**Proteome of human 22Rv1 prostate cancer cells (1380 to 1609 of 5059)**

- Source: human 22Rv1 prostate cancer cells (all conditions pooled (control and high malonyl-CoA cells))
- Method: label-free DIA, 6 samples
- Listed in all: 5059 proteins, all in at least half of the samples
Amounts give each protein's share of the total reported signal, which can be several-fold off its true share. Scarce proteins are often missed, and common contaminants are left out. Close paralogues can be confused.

Paired amphipathic helix protein Sin3a (SIN3A): 120 ppm; tRNA (guanine(27)-N(2))-dimethyltransferase (TRMT1L): 120 ppm; Histidine--tRNA ligase, cytoplasmic (HARS1): 120 ppm; Small ribosomal subunit protein uS7m (MRPS7): 120 ppm; Insulin-like growth factor 2 mRNA-binding protein 1 (IGF2BP1): 120 ppm; Nucleoporin NUP188 (NUP188): 120 ppm; Signal peptidase complex subunit 2 (SPCS2): 120 ppm; Mitochondrial import receptor subunit TOM34 (TOMM34): 120 ppm; Proteasome activator complex subunit 2 (PSME2): 120 ppm; Replication protein A 32 kDa subunit (RPA2): 120 ppm; NADH dehydrogenase [ubiquinone] 1 alpha subcomplex subunit 13 (NDUFA13): 120 ppm; Neural cell adhesion molecule L1 (L1CAM): 120 ppm; Coronin-1B (CORO1B): 120 ppm; Golgi reassembly-stacking protein 2 (GORASP2): 120 ppm; Integrin alpha-2 (ITGA2): 120 ppm; Large ribosomal subunit protein eL31 (RPL31): 120 ppm.
Elongation factor G, mitochondrial (GFM1): 120 ppm; Proteasome subunit beta type-7 (PSMB7): 120 ppm; Signal recognition particle subunit SRP54 (SRP54): 120 ppm; U3 small nucleolar ribonucleoprotein protein MPP10 (MPHOSPH10): 120 ppm; Protein-L-isoaspartate(D-aspartate) O-methyltransferase (PCMT1): 120 ppm; N-terminal kinase-like protein (SCYL1): 120 ppm; NHP2-like protein 1 (SNU13): 120 ppm; Mitochondrial import inner membrane translocase subunit TIM44 (TIMM44): 120 ppm; Tropomyosin alpha-1 chain (TPM1): 120 ppm; Asparagine synthetase [glutamine-hydrolyzing] (ASNS): 120 ppm; Pumilio homolog 3 (PUM3): 120 ppm; Unconventional myosin-Ib (MYO1B): 120 ppm; Mitochondrial disaggregase (CLPB): 120 ppm; Serine/arginine repetitive matrix protein 1 (SRRM1): 120 ppm; COP9 signalosome complex subunit 3 (COPS3): 120 ppm; Echinoderm microtubule-associated protein-like 4 (EML4): 120 ppm.
U2 small nuclear ribonucleoprotein B'' (SNRPB2): 120 ppm; Nucleoplasmin-3 (NPM3): 120 ppm; Isocitrate dehydrogenase [NAD] subunit gamma, mitochondrial (IDH3G): 120 ppm; Histone deacetylase 2 (HDAC2): 120 ppm; Centromere protein V (CENPV): 120 ppm; Mitofusin-1 (MFN1): 120 ppm; Acyl-coenzyme A thioesterase 13 (ACOT13): 120 ppm; ATP synthase peripheral stalk subunit F6, mitochondrial (ATP5PF): 120 ppm; RNA-binding protein 10 (RBM10): 120 ppm; Drebrin-like protein (DBNL): 120 ppm; Ribosome biogenesis protein BOP1 (BOP1): 120 ppm; Mitochondrial glutamate carrier 1 (SLC25A22): 120 ppm; Thymocyte nuclear protein 1 (THYN1): 120 ppm; Monocarboxylate transporter 1 (SLC16A1): 120 ppm; Nesprin-2 (SYNE2): 120 ppm; Nuclear protein localization protein 4 homolog (NPLOC4): 120 ppm.
Probable ATP-dependent RNA helicase DDX47 (DDX47): 120 ppm; Transcriptional repressor protein YY1 (YY1): 120 ppm; U3 small nucleolar RNA-interacting protein 2 (RRP9): 120 ppm; WD repeat and HMG-box DNA-binding protein 1 (WDHD1): 120 ppm; COP9 signalosome complex subunit 5 (COPS5): 120 ppm; Integrator complex subunit 3 (INTS3): 120 ppm; Na(+)/H(+) exchange regulatory cofactor NHE-RF2 (NHERF2): 120 ppm; Torsin-1A-interacting protein 2 (TOR1AIP2): 120 ppm; Alpha-endosulfine (ENSA): 120 ppm; Ataxin-10 (ATXN10): 120 ppm; Large ribosomal subunit protein mL65 (MRPS30): 120 ppm; NF-kappa-B-repressing factor (NKRF): 120 ppm; Platelet-activating factor acetylhydrolase IB subunit alpha1 (PAFAH1B3): 120 ppm; NEDD8-activating enzyme E1 catalytic subunit (UBA3): 110 ppm; 14-3-3 protein eta (YWHAH): 110 ppm; RNA-binding protein RO60 (RO60): 110 ppm.
Endothelin-converting enzyme 1 (ECE1): 110 ppm; ADP-sugar pyrophosphatase (NUDT5): 110 ppm; Phosphatidylinositol-binding clathrin assembly protein (PICALM): 110 ppm; NEDD8-activating enzyme E1 regulatory subunit (NAE1): 110 ppm; Programmed cell death protein 5 (PDCD5): 110 ppm; Serine/threonine-protein kinase mTOR (MTOR): 110 ppm; m7GpppX diphosphatase (DCPS): 110 ppm; ATP synthase F(0) complex subunit 8 (MT-ATP8): 110 ppm; Mediator of RNA polymerase II transcription subunit 23 (MED23): 110 ppm; U3 small nucleolar RNA-associated protein 18 homolog (UTP18): 110 ppm; 26S proteasome non-ATPase regulatory subunit 14 (PSMD14): 110 ppm; Ras-related protein Rab-6A (RAB6A): 110 ppm; Metaxin-1 (MTX1): 110 ppm; Nucleoporin p54 (NUP54): 110 ppm; Calpain-1 catalytic subunit (CAPN1): 110 ppm; Zinc finger CCCH domain-containing protein 14 (ZC3H14): 110 ppm.
Cullin-2 (CUL2): 110 ppm; Aspartate--tRNA ligase, mitochondrial (DARS2): 110 ppm; 60S ribosome subunit biogenesis protein NIP7 homolog (NIP7): 110 ppm; Activator of 90 kDa heat shock protein ATPase homolog 1 (AHSA1): 110 ppm; DNA polymerase delta subunit 2 (POLD2): 110 ppm; Protein sel-1 homolog 1 (SEL1L): 110 ppm; Protein phosphatase inhibitor 2 (PPP1R2/PPP1R2B): 110 ppm; U3 small nucleolar RNA-associated protein 14 homolog A (UTP14A): 110 ppm; Mitogen-activated protein kinase 1 (MAPK1): 110 ppm; Rho-related GTP-binding protein RhoG (RHOG): 110 ppm; E3 ubiquitin-protein ligase ZNF598 (ZNF598): 110 ppm; Retinol dehydrogenase 11 (RDH11): 110 ppm; Mediator of DNA damage checkpoint protein 1 (MDC1): 110 ppm; 1-phosphatidylinositol 4,5-bisphosphate phosphodiesterase beta-3 (PLCB3): 110 ppm; Zinc finger protein 638 (ZNF638): 110 ppm; Proteasome subunit beta type-4 (PSMB4): 110 ppm.
Cytochrome c oxidase subunit 5B, mitochondrial (COX5B): 110 ppm; Prostaglandin F2 receptor negative regulator (PTGFRN): 110 ppm; Ras-related protein Ral-B (RALB): 110 ppm; N-alpha-acetyltransferase 10 (NAA10): 110 ppm; Ubiquitin conjugation factor E4 B (UBE4B): 110 ppm; Deoxynucleoside triphosphate triphosphohydrolase SAMHD1 (SAMHD1): 110 ppm; CD109 antigen (CD109): 110 ppm; PCI domain-containing protein 2 (PCID2): 110 ppm; Transport and Golgi organization protein 1 homolog (MIA3): 110 ppm; Integrin alpha-5 (ITGA5): 110 ppm; mRNA turnover protein 4 homolog (MRTO4): 110 ppm; Bifunctional coenzyme A synthase (COASY): 110 ppm; AP-1 complex subunit gamma-1 (AP1G1): 110 ppm; RNA-binding protein 26 (RBM26): 110 ppm; Chloride intracellular channel protein 4 (CLIC4): 110 ppm; ATP-dependent RNA helicase DDX50 (DDX50): 110 ppm.
Aminoacylase-1 (ACY1): 110 ppm; Caveolin-1 (CAV1): 110 ppm; Serine/threonine-protein kinase PAK 2 (PAK2): 110 ppm; NADH dehydrogenase [ubiquinone] 1 alpha subcomplex subunit 10, mitochondrial (NDUFA10): 110 ppm; Nucleolar protein 16 (NOP16): 110 ppm; AP-1 complex subunit mu-1 (AP1M1): 110 ppm; Serine/threonine-protein kinase VRK1 (VRK1): 110 ppm; WD repeat-containing protein 5 (WDR5): 110 ppm; RNA-binding protein 4 (RBM4): 110 ppm; Protein NipSnap homolog 2 (NIPSNAP2): 110 ppm; Peptidyl-prolyl cis-trans isomerase FKBP2 (FKBP2): 110 ppm; Eukaryotic translation initiation factor 3 subunit J (EIF3J): 110 ppm; ADP-ribosylation factor 5 (ARF5): 110 ppm; Glyoxylate reductase/hydroxypyruvate reductase (GRHPR): 110 ppm; Clustered mitochondria protein homolog (CLUH): 110 ppm; Sodium/potassium-transporting ATPase subunit beta-3 (ATP1B3): 110 ppm.
Phosphatidylinositol-3-phosphatase SAC1 (SACM1L): 110 ppm; Heme-binding protein 1 (HEBP1): 110 ppm; MICOS complex subunit MIC25 (CHCHD6): 110 ppm; Hypoxanthine-guanine phosphoribosyltransferase (HPRT1): 110 ppm; E3 ubiquitin-protein ligase RING1 (RING1): 110 ppm; Protein MIX23 (MIX23): 110 ppm; Annexin A11 (ANXA11): 110 ppm; Signal recognition particle 9 kDa protein (SRP9): 110 ppm; Serine/threonine-protein phosphatase PGAM5, mitochondrial (PGAM5): 110 ppm; E3 ubiquitin-protein ligase BRE1B (RNF40): 110 ppm; NADH dehydrogenase [ubiquinone] 1 alpha subcomplex subunit 12 (NDUFA12): 110 ppm; Mitochondrial fission 1 protein (FIS1): 110 ppm; COP9 signalosome complex subunit 6 (COPS6): 110 ppm; Protein enabled homolog (ENAH): 110 ppm; Protein Red (IK): 110 ppm; Mitotic checkpoint serine/threonine-protein kinase BUB1 (BUB1): 110 ppm.
Zinc finger CCCH domain-containing protein 11A (ZC3H11A): 110 ppm; Coiled-coil domain-containing protein 6 (CCDC6): 110 ppm; Dystonin (DST): 110 ppm; PH-interacting protein (PHIP): 110 ppm; Pre-mRNA-splicing factor SYF1 (XAB2): 110 ppm; Glutathione S-transferase LANCL1 (LANCL1): 110 ppm; Condensin complex subunit 2 (NCAPH): 110 ppm; Malonyl-CoA decarboxylase, mitochondrial (MLYCD): 110 ppm; Insulin-degrading enzyme (IDE): 110 ppm; Zinc finger CCCH domain-containing protein 4 (ZC3H4): 110 ppm; Remodeling and spacing factor 1 (RSF1): 110 ppm; Disabled homolog 2 (DAB2): 110 ppm; Nck-associated protein 1 (NCKAP1): 110 ppm; Serine/threonine-protein kinase OSR1 (OXSR1): 100 ppm; Leucine-rich repeat-containing protein 47 (LRRC47): 100 ppm; Transcriptional repressor p66-beta (GATAD2B): 100 ppm.
dCTP pyrophosphatase 1 (DCTPP1): 100 ppm; YY1-associated protein 1 (YY1AP1): 100 ppm; CD9 antigen (CD9): 100 ppm; Bromodomain-containing protein 3 (BRD3): 100 ppm; Carnitine O-palmitoyltransferase 2, mitochondrial (CPT2): 100 ppm; Small ribosomal subunit protein uS5m (MRPS5): 100 ppm; Long-chain-fatty-acid--CoA ligase 4 (ACSL4): 100 ppm; DnaJ homolog subfamily C member 21 (DNAJC21): 100 ppm; MMS19 nucleotide excision repair protein homolog (MMS19): 100 ppm; Dynamin-1-like protein (DNM1L): 100 ppm; Holocytochrome c-type synthase (HCCS): 100 ppm; Adenylate kinase 4, mitochondrial (AK4): 100 ppm; Annexin A3 (ANXA3): 100 ppm; Adenylate kinase isoenzyme 1 (AK1): 100 ppm; Prenylcysteine oxidase 1 (PCYOX1): 100 ppm; Pseudouridylate synthase 1 homolog (PUS1): 100 ppm.
Importin-4 (IPO4): 100 ppm; Large ribosomal subunit protein eL22 (RPL22): 100 ppm; Glycogen [starch] synthase, muscle (GYS1): 100 ppm; L-2-hydroxyglutarate dehydrogenase, mitochondrial (L2HGDH): 100 ppm; Serine/threonine-protein phosphatase 2A 56 kDa regulatory subunit delta isoform (PPP2R5D): 100 ppm; Cathepsin B (CTSB): 100 ppm; NAD kinase 2, mitochondrial (NADK2): 100 ppm; Golgi-specific brefeldin A-resistance guanine nucleotide exchange factor 1 (GBF1): 100 ppm; Secretory carrier-associated membrane protein 3 (SCAMP3): 100 ppm; Mediator of RNA polymerase II transcription subunit 18 (MED18): 100 ppm; Large ribosomal subunit protein mL44 (MRPL44): 100 ppm; Selenide, water dikinase 1 (SEPHS1): 100 ppm; Leucyl-cystinyl aminopeptidase (LNPEP): 100 ppm; Phosphoserine aminotransferase (PSAT1): 100 ppm; Haloacid dehalogenase-like hydrolase domain-containing 5 (HDHD5): 100 ppm; Vesicle-associated membrane protein 2 (VAMP2): 100 ppm.
Membrane-bound acylglycerophosphatidylinositol O-acyltransferase MBOAT7 (MBOAT7): 100 ppm; Phosphatidylinositol transfer protein beta isoform (PITPNB): 100 ppm; Glutaredoxin-3 (GLRX3): 100 ppm; Nucleolar protein 6 (NOL6): 100 ppm; ATP-dependent RNA helicase SUPV3L1, mitochondrial (SUPV3L1): 100 ppm; Tripeptidyl-peptidase 1 (TPP1): 100 ppm; Neuroplastin (NPTN): 100 ppm; BRCA2 and CDKN1A-interacting protein (BCCIP): 100 ppm; Melanoma-associated antigen D2 (MAGED2): 100 ppm; Microsomal glutathione S-transferase 1 (MGST1): 100 ppm; WD repeat-containing protein 70 (WDR70): 100 ppm; Chromodomain-helicase-DNA-binding protein 3 (CHD3): 100 ppm; V-type proton ATPase subunit G 1 (ATP6V1G1): 100 ppm; THO complex subunit 5 (THOC5): 100 ppm; Large ribosomal subunit protein eL14 (RPL14): 100 ppm; RNA-binding protein 15 (RBM15): 100 ppm.
Peptidyl-tRNA hydrolase 2, mitochondrial (PTRH2): 100 ppm; AT-rich interactive domain-containing protein 1A (ARID1A): 99 ppm; Kinesin light chain 1 (KLC1): 99 ppm; FMR1-interacting protein NUFIP2 (NUFIP2): 99 ppm; Cyclin-dependent kinase 4 (CDK4): 99 ppm; G-rich sequence factor 1 (GRSF1): 99 ppm; WD repeat-containing protein 43 (WDR43): 98 ppm; Serine/threonine-protein phosphatase 2A activator (PTPA): 98 ppm; Histone acetyltransferase type B catalytic subunit (HAT1): 98 ppm; Pyridoxine-5'-phosphate oxidase (PNPO): 98 ppm; Cytoplasmic dynein 1 light intermediate chain 2 (DYNC1LI2): 98 ppm; ATP-dependent clpX-like chaperone, mitochondrial (CLPX): 98 ppm; Isochorismatase domain-containing protein 2 (ISOC2): 98 ppm; E3 ubiquitin-protein ligase MARCHF5 (MARCHF5): 98 ppm; Importin subunit alpha-1 (KPNA2): 98 ppm; Integrin alpha-V (ITGAV): 97 ppm.
Malectin (MLEC): 97 ppm; Replication protein A 14 kDa subunit (RPA3): 97 ppm; Aldehyde dehydrogenase, mitochondrial (ALDH2): 97 ppm; 7SK snRNA methylphosphate capping enzyme (MEPCE): 97 ppm; Protein-glutamine gamma-glutamyltransferase 2 (TGM2): 97 ppm; Deoxynucleotidyltransferase terminal-interacting protein 2 (DNTTIP2): 97 ppm.